# Proteins co-purifying with V5-tagged Hyp24 from Paradiplonema papillatum cells

Hyp24 is an uncharacterized protein of the marine diplonemid Paradiplonema papillatum that was first found alongside the Sec13a paralogue. To test that link, Hyp24 was tagged with a V5 epitope in cells that also carry a protein A-tagged Sec13a. It was then pulled down with anti-V5 magnetic beads and compared with the same pull-down from untagged wild-type cells. Sec13 is a β-propeller protein that in most eukaryotes serves in the COPII vesicle coat, the nuclear pore complex and the SEA/GATOR nutrient-sensing complex.

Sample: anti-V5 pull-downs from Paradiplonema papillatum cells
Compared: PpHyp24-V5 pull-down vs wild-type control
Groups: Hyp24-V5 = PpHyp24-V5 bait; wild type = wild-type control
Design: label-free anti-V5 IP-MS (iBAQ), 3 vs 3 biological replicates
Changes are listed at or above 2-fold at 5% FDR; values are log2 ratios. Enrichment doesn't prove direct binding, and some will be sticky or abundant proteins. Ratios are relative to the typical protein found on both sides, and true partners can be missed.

Of 949 proteins tested, 3 were enriched.

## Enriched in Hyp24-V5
DIPPA_31723.mRNA.1 (hypothetical protein AMSG_10510): +7.3, 3/3 agree, q=0.0001; DIPPA_09941.mRNA.1 (Protein transport protein SEC31): +5.6, 3/3 agree, q=0.009; DIPPA_06136.mRNA.1 (hypothetical protein DQ04_07291000): +3.9, 3/3 agree, q=0.004.

Sec31, the COPII outer-coat protein that pairs with Sec13, is strongly enriched along with two uncharacterized proteins. This supports a stable complex linking Hyp24 to the Sec13a–Sec31 coat module. The host cells also express protein A-tagged Sec13a.